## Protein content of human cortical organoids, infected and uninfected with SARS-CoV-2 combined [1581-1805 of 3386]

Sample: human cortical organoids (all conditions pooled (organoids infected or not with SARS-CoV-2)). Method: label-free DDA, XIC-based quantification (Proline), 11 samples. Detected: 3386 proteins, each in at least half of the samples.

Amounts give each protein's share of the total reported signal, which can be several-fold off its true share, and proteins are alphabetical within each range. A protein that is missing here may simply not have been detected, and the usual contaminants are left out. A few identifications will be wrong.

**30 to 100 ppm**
- Phosphatidylserine lipase ABHD16A (ABHD16A) [O95870]
- 3-ketoacyl-CoA thiolase, peroxisomal (ACAA1) [P09110]
- Acyl-CoA dehydrogenase family member 11 (ACAD11) [Q709F0]
- Adhesion G-protein coupled receptor G1 (ADGRG1) [Q9Y653]
- ADP-ribosylhydrolase ARH3 (ADPRS) [Q9NX46]
- Protein argonaute-1 (AGO1) [Q9UL18]
- Axin interactor, dorsalization-associated protein (AIDA) [Q96BJ3]
- Adenylate kinase 4, mitochondrial (AK4) [P27144]
- Ankyrin-2 (ANK2) [Q01484]
- Annexin A1 (ANXA1) [P04083]
- AP-3 complex subunit beta-1 (AP3B1) [O00203]
- ADP-ribosylation factor 6 (ARF6) [P62330]
- ADP-ribosylation factor-like protein 1 (ARL1) [P40616]
- Armadillo repeat-containing protein 8 (ARMC8) [Q8IUR7]
- Damage-control phosphatase ARMT1 (ARMT1) [Q9H993]
- Argininosuccinate synthase (ASS1) [P00966]
- Ubiquitin-like modifier-activating enzyme ATG7 (ATG7) [O95352]
- ATP synthase F(0) complex subunit g, mitochondrial (ATP5MG) [O75964]
- Probable phospholipid-transporting ATPase IIA (ATP9A) [O75110]
- Large proline-rich protein BAG6 (BAG6) [P46379]
- Tyrosine-protein kinase BAZ1B (BAZ1B) [Q9UIG0]
- BRCA2 and CDKN1A-interacting protein (BCCIP) [Q9P287]
- Myc box-dependent-interacting protein 1 (BIN1) [O00499]
- 3'(2'),5'-bisphosphate nucleotidase 1 (BPNT1) [O95861]
- Ribosome biogenesis protein BRX1 homolog (BRIX1) [Q8TDN6]
- BRO1 domain-containing protein BROX (BROX) [Q5VW32]
- Ester hydrolase C11orf54 (C11orf54) [Q9H0W9]
- Chromobox protein homolog 3 (CBX3) [Q13185]
- Cell division cycle and apoptosis regulator protein 1 (CCAR1) [Q8IX12]
- CD63 antigen (CD63) [P08962]
- CDP-diacylglycerol--inositol 3-phosphatidyltransferase (CDIPT) [O14735]
- Cyclin-dependent kinase 11B (CDK11B) [P21127]
- Cilia- and flagella-associated protein 20 (CFAP20) [Q9Y6A4]
- MICOS complex subunit MIC19 (CHCHD3) [Q9NX63]
- CB1 cannabinoid receptor-interacting protein 1 (CNRIP1) [Q96F85]
- Contactin-2 (CNTN2) [Q02246]
- Procollagen galactosyltransferase 1 (COLGALT1) [Q8NBJ5]
- COP9 signalosome complex subunit 7a (COPS7A) [Q9UBW8]
- COP9 signalosome complex subunit 7b (COPS7B) [Q9H9Q2]
- Copine-2 (CPNE2) [Q96FN4]
- Cleavage and polyadenylation specificity factor subunit 1 (CPSF1) [Q10570]
- Alpha-crystallin B chain (CRYAB) [P02511]
- Lambda-crystallin homolog (CRYL1) [Q9Y2S2]
- Casein kinase II subunit beta (CSNK2B) [P67870]
- Cysteine and glycine-rich protein 2 (CSRP2) [Q16527]
- Catenin delta-2 (CTNND2) [Q9UQB3]
- Cytoplasmic FMR1-interacting protein 1 (CYFIP1) [Q7L576]
- CYFIP-related Rac1 interactor A (CYRIA) [Q9H0Q0]
- Small ribosomal subunit protein mS29 (DAP3) [P51398]
- DAZ-associated protein 1 (DAZAP1) [Q96EP5]
- D-dopachrome decarboxylase (DDT) [P30046]
- Nucleolar RNA helicase 2 (DDX21) [Q9NR30]
- Deoxyribose-phosphate aldolase (DERA) [Q9Y315]
- ATP-dependent RNA helicase DHX30 (DHX30) [Q7L2E3]
- DnaJ homolog subfamily C member 11 (DNAJC11) [Q9NVH1]
- DnaJ homolog subfamily C member 5 (DNAJC5) [Q9H3Z4]
- DnaJ homolog subfamily C member 7 (DNAJC7) [Q99615]
- 5-hydroxymethyl-dUMP N-hydrolase (DNPH1) [O43598]
- Dynein light chain 1, cytoplasmic (DYNLL1) [P63167]
- Enhancer of mRNA-decapping protein 3 (EDC3) [Q96F86]
- Selenocysteine-specific elongation factor (EEFSEC) [P57772]
- Ephrin-B1 (EFNB1) [P98172]
- Eukaryotic translation initiation factor 3 subunit J (EIF3J) [O75822]
- Eukaryotic translation initiation factor 5 (EIF5) [P55010]
- ELMO domain-containing protein 2 (ELMOD2) [Q8IZ81]
- Elongator complex protein 2 (ELP2) [Q6IA86]
- Protein 4.1 (EPB41) [P11171]
- Band 4.1-like protein 3 (EPB41L3) [Q9Y2J2]
- Enhancer of rudimentary homolog (ERH) [P84090]
- Erlin-1 (ERLIN1) [O75477]
- Exocyst complex component 8 (EXOC8) [Q8IYI6]
- Fumarylacetoacetase (FAH) [P16930]
- Protein FAM114A2 (FAM114A2) [Q9NRY5]
- Protein FAM162A (FAM162A) [Q96A26]
- FERM, ARHGEF and pleckstrin domain-containing protein 1 (FARP1) [Q9Y4F1]
- F-box/WD repeat-containing protein 9 (FBXW9) [Q5XUX1]
- Ferrochelatase, mitochondrial (FECH) [P22830]
- Fragile X messenger ribonucleoprotein 1 (FMR1) [Q06787]
- Protein farnesyltransferase/geranylgeranyltransferase type-1 subunit alpha (FNTA) [P49354]
- Forkhead box protein K1 (FOXK1) [P85037]
- FSD1-like protein (FSD1L) [Q9BXM9]
- Ferritin heavy chain (FTH1) [P02794]
- Tyrosine-protein kinase Fyn (FYN) [P06241]
- Transcriptional repressor p66-beta (GATAD2B) [Q8WXI9]
- Lysophospholipase D GDPD1 (GDPD1) [Q8N9F7]
- Growth hormone-inducible transmembrane protein (GHITM) [Q9H3K2]
- Mannose-1-phosphate guanylyltransferase regulatory subunit alpha (GMPPA) [Q96IJ6]
- Mannose-1-phosphate guanylyltransferase catalytic subunit beta (GMPPB) [Q9Y5P6]
- Dihydroxyacetone phosphate acyltransferase (GNPAT) [O15228]
- Glycerol-3-phosphate dehydrogenase 1-like protein (GPD1L) [Q8N335]
- Growth factor receptor-bound protein 2 (GRB2) [P62993]
- G-rich sequence factor 1 (GRSF1) [Q12849]
- GTP-binding protein 4 (GTPBP4) [Q9BZE4]
- Heme-binding protein 2 (HEBP2) [Q9Y5Z4]
- Histone PARylation factor 1 (HPF1) [Q9NWY4]
- Interferon-induced protein with tetratricopeptide repeats 5 (IFIT5) [Q13325]
- Scaffold protein ILK (ILK) [Q13418]
- Integrin-linked kinase-associated serine/threonine phosphatase 2C (ILKAP) [Q9H0C8]
- Importin-11 (IPO11) [Q9UI26]
- Ras GTPase-activating-like protein IQGAP2 (IQGAP2) [Q13576]
- ER lumen protein-retaining receptor 1 (KDELR1) [P24390]
- 3-ketodihydrosphingosine reductase (KDSR) [Q06136]
- Kinesin-like protein KIF3A (KIF3A) [Q9Y496]
- Kinesin light chain 2 (KLC2) [Q9H0B6]
- Importin subunit alpha-5 (KPNA1) [P52294]
- Lysosome-associated membrane glycoprotein 1 (LAMP1) [P11279]
- U6 snRNA-associated Sm-like protein LSm8 (LSM8) [O95777]
- Acyl-protein thioesterase 1 (LYPLA1) [O75608]
- Lysophospholipase-like protein 1 (LYPLAL1) [Q5VWZ2]
- Dual specificity mitogen-activated protein kinase kinase 4 (MAP2K4) [P45985]
- MTOR-associated protein MEAK7 (MEAK7) [Q6P9B6]
- LRP chaperone MESD (MESD) [Q14696]
- Mitochondrial intermediate peptidase (MIPEP) [Q99797]
- Mannose-P-dolichol utilization defect 1 protein (MPDU1) [O75352]
- Methylsterol monooxygenase 1 (MSMO1) [Q15800]
- Myotrophin (MTPN) [P58546]
- Beta-soluble NSF attachment protein (NAPB) [Q9H115]
- ATP-dependent (S)-NAD(P)H-hydrate dehydratase (NAXD) [Q8IW45]
- Neurobeachin (NBEA) [Q8NFP9]
- BOS complex subunit NCLN (NCLN) [Q969V3]
- NADH dehydrogenase [ubiquinone] 1 beta subcomplex subunit 10 (NDUFB10) [O96000]
- NADH dehydrogenase [ubiquinone] 1 beta subcomplex subunit 9 (NDUFB9) [Q9Y6M9]
- Negative elongation factor C/D (NELFCD) [Q8IXH7]
- Glycylpeptide N-tetradecanoyltransferase 1 (NMT1) [P30419]
- NudC domain-containing protein 3 (NUDCD3) [Q8IVD9]
- Tudor-interacting repair regulator protein (NUDT16L1) [Q9BRJ7]
- Nuclear pore complex protein Nup160 (NUP160) [Q12769]
- Nucleoporin Nup43 (NUP43) [Q8NFH3]
- Nuclear pore complex protein Nup88 (NUP88) [Q99567]
- Nuclear transport factor 2 (NUTF2) [P61970]
- tRNA N6-adenosine threonylcarbamoyltransferase (OSGEP) [Q9NPF4]
- Serine/threonine-protein kinase PAK 1 (PAK1) [Q13153]
- Poly(rC)-binding protein 3 (PCBP3) [P57721]
- Ethanolamine-phosphate cytidylyltransferase (PCYT2) [Q99447]
- Sister chromatid cohesion protein PDS5 homolog A (PDS5A) [Q29RF7]
- Peflin (PEF1) [Q9UBV8]
- Serine/threonine-protein phosphatase PGAM5, mitochondrial (PGAM5) [Q96HS1]
- 14 kDa phosphohistidine phosphatase (PHPT1) [Q9NRX4]
- Polyribonucleotide nucleotidyltransferase 1, mitochondrial (PNPT1) [Q8TCS8]
- Pogo transposable element with ZNF domain (POGZ) [Q7Z3K3]
- DNA polymerase delta subunit 2 (POLD2) [P49005]
- DNA-directed RNA polymerases I, II, and III subunit RPABC3 (POLR2H) [P52434]
- Serine/threonine-protein phosphatase PP1-alpha catalytic subunit (PPP1CA) [P62136]
- Nuclear inhibitor of protein phosphatase 1 (PPP1R8) [Q12972]
- Serine/threonine-protein phosphatase 2A catalytic subunit alpha isoform (PPP2CA) [P67775]
- Serine/threonine-protein phosphatase 4 catalytic subunit (PPP4C) [P60510]
- Serine/threonine-protein phosphatase 6 regulatory subunit 3 (PPP6R3) [Q5H9R7]
- Guanine nucleotide-exchange factor SEC12 (PREB) [Q9HCU5]
- cAMP-dependent protein kinase catalytic subunit gamma (PRKACG) [P22612]
- cAMP-dependent protein kinase type I-alpha regulatory subunit (PRKAR1A) [P10644]
- U4/U6 small nuclear ribonucleoprotein Prp4 (PRPF4) [O43172]
- Proteasome activator complex subunit 3 (PSME3) [P61289]
- Prothymosin alpha (PTMA) [P06454]
- Tyrosine-protein phosphatase non-receptor type 23 (PTPN23) [Q9H3S7]
- Ras-related protein Rab-35 (RAB35) [Q15286]
- Ras-related protein Rab-3C (RAB3C) [Q96E17]
- Ras-related protein Rab-5A (RAB5A) [P20339]
- Ras-related protein Rab-6B (RAB6B) [Q9NRW1]
- Ras-related protein Rab-8B (RAB8B) [Q92930]
- Rab GTPase-binding effector protein 1 (RABEP1) [Q15276]
- Ras GTPase-activating protein 1 (RASA1) [P20936]
- Ribonucleoprotein PTB-binding 1 (RAVER1) [Q8IY67]
- Retinoblastoma-binding protein 5 (RBBP5) [Q15291]
- RNA-binding protein 10 (RBM10) [P98175]
- RNA-binding protein 12B (RBM12B) [Q8IXT5]
- Retinol dehydrogenase 11 (RDH11) [Q8TC12]
- Transcription factor p65 (RELA) [Q04206]
- GTP-binding protein Rheb (RHEB) [Q15382]
- RNA-binding protein with serine-rich domain 1 (RNPS1) [Q15287]
- Large ribosomal subunit protein eL30 (RPL30) [P62888]
- Large ribosomal subunit protein eL34 (RPL34) [P49207]
- Large ribosomal subunit protein P2 (RPLP2) [P05387]
- Ribosomal protein S6 kinase alpha-3 (RPS6KA3) [P51812]
- Succinate dehydrogenase [ubiquinone] iron-sulfur subunit, mitochondrial (SDHB) [P21912]
- Signal peptidase complex catalytic subunit SEC11A (SEC11A) [P67812]
- Septin-6 (SEPTIN6) [Q14141]
- Endophilin-A2 (SH3GL1) [Q99961]
- Endophilin-B1 (SH3GLB1) [Q9Y371]
- NAD-dependent protein deacetylase sirtuin-2 (SIRT2) [Q8IXJ6]
- S-phase kinase-associated protein 1 (SKP1) [P63208]
- Mitochondrial glutamate carrier 1 (SLC25A22) [Q9H936]
- SWI/SNF-related matrix-associated actin-dependent regulator of chromatin subfamily A member 4 (SMARCA4) [P51532]
- SWI/SNF-related matrix-associated actin-dependent regulator of chromatin subfamily B member 1 (SMARCB1) [Q12824]
- Sphingomyelin phosphodiesterase 4 (SMPD4) [Q9NXE4]
- Sorting nexin-5 (SNX5) [Q9Y5X3]
- Squalene monooxygenase (SQLE) [Q14534]
- Signal recognition particle 9 kDa protein (SRP9) [P49458]
- Signal recognition particle receptor subunit alpha (SRPRA) [P08240]
- Serine/arginine repetitive matrix protein 2 (SRRM2) [Q9UQ35]
- Serine/arginine-rich splicing factor 4 (SRSF4) [Q08170]
- Serine/arginine-rich splicing factor 6 (SRSF6) [Q13247]
- Translocon-associated protein subunit alpha (SSR1) [P43307]
- Signal transducer and activator of transcription 1-alpha/beta (STAT1) [P42224]
- Striatin-4 (STRN4) [Q9NRL3]
- SUN domain-containing protein 1 (SUN1) [O94901]
- Synaptic vesicle glycoprotein 2A (SV2A) [Q7L0J3]
- Symplekin (SYMPK) [Q92797]
- TBC1 domain family member 15 (TBC1D15) [Q8TC07]
- F-box-like/WD repeat-containing protein TBL1XR1 (TBL1XR1) [Q9BZK7]
- Transducin beta-like protein 2 (TBL2) [Q9Y4P3]
- Cytotoxic granule associated RNA binding protein TIA1 (TIA1) [P31483]
- Tight junction protein 1 (TJP1) [Q07157]
- Transmembrane 9 superfamily member 2 (TM9SF2) [Q99805]
- Calcium load-activated calcium channel (TMCO1) [Q9UM00]
- Transmembrane protein 245 (TMEM245) [Q9H330]
- Sigma intracellular receptor 2 (TMEM97) [Q5BJF2]
- Tropomodulin-3 (TMOD3) [Q9NYL9]
- Target of Myb1 membrane trafficking protein (TOM1) [O60784]
- CCA tRNA nucleotidyltransferase 1, mitochondrial (TRNT1) [Q96Q11]
- Protein tweety homolog 3 (TTYH3) [Q9C0H2]
- Gamma-tubulin complex component 2 (TUBGCP2) [Q9BSJ2]
- Thioredoxin domain-containing protein 17 (TXNDC17) [Q9BRA2]
- U2 snRNP-associated SURP motif-containing protein (U2SURP) [O15042]
- Ubiquitin-associated protein 2-like (UBAP2L) [Q14157]
- Ubiquilin-1 (UBQLN1) [Q9UMX0]
- UBX domain-containing protein 1 (UBXN1) [Q04323]
- Uroporphyrinogen decarboxylase (UROD) [P06132]
- Ubiquitin carboxyl-terminal hydrolase 47 (USP47) [Q96K76]
- Ubiquitin carboxyl-terminal hydrolase 9X (USP9X) [Q93008]
- Vesicle-associated membrane protein-associated protein B/C (VAPB) [O95292]
- 5'-3' exoribonuclease 2 (XRN2) [Q9H0D6]
- YTH domain-containing family protein 2 (YTHDF2) [Q9Y5A9]
- YTH domain-containing family protein 3 (YTHDF3) [Q7Z739]
- DBIRD complex subunit ZNF326 (ZNF326) [Q5BKZ1]
- Centromere/kinetochore protein zw10 homolog (ZW10) [O43264]